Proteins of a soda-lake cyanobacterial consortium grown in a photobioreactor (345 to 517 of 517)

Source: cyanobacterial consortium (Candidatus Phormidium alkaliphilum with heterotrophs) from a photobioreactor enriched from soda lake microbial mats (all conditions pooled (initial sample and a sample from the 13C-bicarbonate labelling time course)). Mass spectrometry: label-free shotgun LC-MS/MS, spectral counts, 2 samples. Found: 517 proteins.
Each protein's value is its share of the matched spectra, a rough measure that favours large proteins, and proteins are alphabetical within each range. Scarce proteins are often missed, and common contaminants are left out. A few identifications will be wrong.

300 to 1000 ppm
Mg-protoporphyrin IX chelatase (bchD); Bifunctional protein GlmU (glmU); Glycerol kinase (glpK); ATP phosphoribosyltransferase regulatory subunit (hisZ); Acetolactate synthase (ilvB); Ribonuclease R (NEA10_07610); Tetratricopeptide repeat protein (NEA10_11010); HU family DNA-binding protein (NEA10_12075); Tryptophan synthase beta chain (trpB).

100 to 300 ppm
Biotin carboxyl carrier protein of acetyl-CoA carboxylase (accB); Acetyl-coenzyme A carboxylase carboxyl transferase subunit beta (accD); Adenylate kinase (adk); Alanine--tRNA ligase (alaS); Arginine biosynthesis bifunctional protein ArgJ (argJ); Arginine--tRNA ligase (argS); ATP synthase subunit b' (atpF2); Light-independent protochlorophyllide reductase subunit B (bchB); (S)-8-amino-7-oxononanoate synthase BioU (bioU); Chaperone protein ClpB (clpB); Probable 2-phosphosulfolactate phosphatase (comB); Cysteine--tRNA ligase (cysS); 4-hydroxy-tetrahydrodipicolinate synthase (dapA); 3-oxoacyl-[acyl-carrier-protein] reductase (fabG); Enoyl-[acyl-carrier-protein] reductase (fabI); GDP-L-fucose synthase (fcl); Signal recognition particle receptor FtsY (ftsY); Glutamyl-tRNA(Gln) amidotransferase subunit A (gatA); Glucokinase (glk); Ferredoxin-dependent glutamate synthase 1 (gltB) from Synechocystis sp.; NADH-glutamate synthase small subunit (gltD) from Synechocystis sp.; Glutamate--tRNA ligase (gltX); Chaperonin GroEL 2 (groEL2) from Synechocystis sp.; Glutamyl-tRNA reductase (hemA); Uroporphyrinogen decarboxylase (hemE); Oxygen-dependent coproporphyrinogen-III oxidase (hemF); Imidazole glycerol phosphate synthase subunit HisF (hisF).
Acetolactate synthase small subunit (ilvN); Circadian clock oscillator protein KaiB (kaiB); 2-isopropylmalate synthase (leuA); 3-isopropylmalate dehydratase large subunit (leuC); Leucine--tRNA ligase (leuS); Methionine aminopeptidase (map); 1,4-dihydroxy-2-naphthoyl-CoA synthase (menB); Methionine--tRNA ligase (metG); Methionine synthase (metH); Molybdopterin-synthase adenylyltransferase MoeB (moeB); UDP-N-acetylmuramoyl-L-alanyl-D-glutamate--2,6-diaminopimelate ligase (murE); NAD(P)H-quinone oxidoreductase subunit J (ndhJ); NAD(P)H-quinone oxidoreductase subunit N (ndhN); Lipid-A-disaccharide synthase-related protein (NEA10_00085); Caspase family protein (NEA10_00090); peptidylprolyl isomerase (NEA10_01295); Pentapeptide repeat-containing protein (NEA10_01590); Polyprenyl synthetase family protein (NEA10_01635); DNA recombination-mediator protein A (NEA10_01745); Lysozyme (NEA10_01915); VWA domain-containing protein (NEA10_02100); Acetolactate synthase large subunit (NEA10_02600); Four-carbon acid sugar kinase family protein (NEA10_03295); Peptidoglycan-binding protein (NEA10_03335); Pentapeptide repeat-containing protein (NEA10_03565); Carbon-nitrogen hydrolase family protein (NEA10_03735); Uncharacterized protein (NEA10_03760).
Uma2 family endonuclease (NEA10_04000); L-threonylcarbamoyladenylate synthase (NEA10_04215); HpsJ family protein (NEA10_04255); Chlorophyll a/b-binding protein (NEA10_04420); Transcriptional repressor (NEA10_04590); S9 family peptidase (NEA10_05270); Ni/Fe hydrogenase subunit alpha (NEA10_05425); SIMPL domain-containing protein (NEA10_05745); ATP-binding cassette domain-containing protein (NEA10_05820); Uncharacterized protein (NEA10_06010); TIGR03960 family B12-binding radical SAM protein (NEA10_06060); Uncharacterized protein (NEA10_06155); FAD-dependent oxidoreductase (NEA10_06245); C39 family peptidase (NEA10_06525); S-layer homology domain-containing protein (NEA10_06650); SDR family oxidoreductase (NEA10_06720); Glycoside hydrolase family 13 protein (NEA10_07210); aspartate kinase (NEA10_07500); SAM-dependent chlorinase/fluorinase (NEA10_07535); Dihydroorotase (NEA10_07690); Response regulator (NEA10_07705); DUF3386 domain-containing protein (NEA10_07950); Thylakoid membrane photosystem I accumulation factor (NEA10_08215); Thioredoxin (NEA10_08690); S8 family peptidase (NEA10_08915); DUF1995 family protein (NEA10_08965); GntR family transcriptional regulator (NEA10_08985).
Homoserine dehydrogenase (NEA10_09040); magnesium chelatase (NEA10_09140); Mannose-1-phosphate guanyltransferase (NEA10_09195); Nucleoid-associated protein NEA10_09715 (NEA10_09715); Mannose-1-phosphate guanylyltransferase (NEA10_09965); Gfo/Idh/MocA family oxidoreductase (NEA10_10005); Zinc-dependent alcohol dehydrogenase family protein (NEA10_10920); Histidine phosphatase family protein (NEA10_11095); Uncharacterized protein (NEA10_11280); Uncharacterized protein (NEA10_11395); Asparaginase (NEA10_11520); UDP-glucose 4-epimerase (NEA10_11755); Tetratricopeptide repeat protein (NEA10_13015); ArsA family ATPase (NEA10_13160); Methyltransferase domain-containing protein (NEA10_13165); DUF561 domain-containing protein (NEA10_13200); ABC transporter ATP-binding protein (NEA10_13325); BamA/TamA family outer membrane protein (NEA10_13510); ABC transporter ATP-binding protein (NEA10_13515); O-GlcNAc transferase C-terminal domain-containing protein (NEA10_13870); BolA family transcriptional regulator (NEA10_13885); Ycf51 family protein (NEA10_13915); Probable phosphoketolase (NEA10_14085); Metalloregulator ArsR/SmtB family transcription factor (NEA10_14160); Branched-chain-amino-acid aminotransferase (NEA10_14440); Thioredoxin domain-containing protein (NEA10_14905); Aminopeptidase N (NEA10_15415).
Response regulator (NEA10_15440); NAD-dependent malic enzyme (NEA10_15915); Acetate--CoA ligase family protein (NEA10_16000); GAF domain-containing protein (NEA10_16085); Bifunctional nuclease family protein (NEA10_16130); Peptidoglycan-binding protein (NEA10_16310); Alpha/beta fold hydrolase (NEA10_16340); TRC40/GET3/ArsA family transport-energizing ATPase (NEA10_16510); TIGR03986 family CRISPR-associated RAMP protein (NEA10_16975); Pentapeptide repeat-containing protein (NEA10_17090); Ferredoxin (NEA10_17295); Response regulator transcription factor (NEA10_17300); DUF2488 family protein (NEA10_17605); Transposase (NEA10_17985); Probable UDP-N-acetylglucosamine--peptide N-acetylglucosaminyltransferase SPINDLY (NEA10_18130); Glycosyltransferase (NEA10_18155); NUDIX hydrolase (NEA10_18640); Tetratricopeptide repeat protein (NEA10_18845); Ribosomal RNA small subunit methyltransferase E (NEA10_18885); Histidine triad nucleotide-binding protein (NEA10_18995); Universal stress protein (NEA10_19405); Elongation factor G (NEA10_19415); Bifunctional acetate--CoA ligase family protein/GNAT family N-acetyltransferase (NEA10_19735); 3'(2'),5'-bisphosphate nucleotidase (NEA10_20165); peptidylprolyl isomerase (NEA10_20715); Pyridoxine 5'-phosphate synthase (pdxJ); Phosphate acyltransferase (plsX).
Peptide chain release factor 1 (prfA); Gamma-glutamyl phosphate reductase (proA); Phosphate ABC transporter ATP-binding protein PstB (pstB); Phosphoribosylaminoimidazole-succinocarboxamide synthase (purC); Amidophosphoribosyltransferase (purF); Formate-dependent phosphoribosylglycinamide formyltransferase (purT); Ribosome-binding factor A (rbfA); Riboflavin biosynthesis protein RibBA (ribBA); 6,7-dimethyl-8-ribityllumazine synthase (ribH); Large ribosomal subunit protein uL4 (rplD); Large ribosomal subunit protein uL18 (rplR); Large ribosomal subunit protein bL21 (rplU); DNA-directed RNA polymerase subunit omega (rpoZ); Small ribosomal subunit protein bS16 (rpsP); Small ribosomal subunit protein bS18 (rpsR); Small ribosomal subunit protein bS21 (rpsU); Protein translocase subunit SecY (secY); Fe-S cluster assembly protein SufB (sufB); Fe-S cluster assembly ATPase SufC (sufC); Threonine synthase (thrC); Trigger factor (tig); Tlr1224 protein (tlr1224) from Thermosynechococcus vestitus; DNA topoisomerase 1 (topA); Indole-3-glycerol phosphate synthase (trpC); Tyrosine--tRNA ligase (tyrS); Uracil phosphoribosyltransferase (upp); Urea ABC transporter substrate-binding protein (urtA).
Valine--tRNA ligase (valS); Photosystem I assembly protein Ycf4 (ycf4).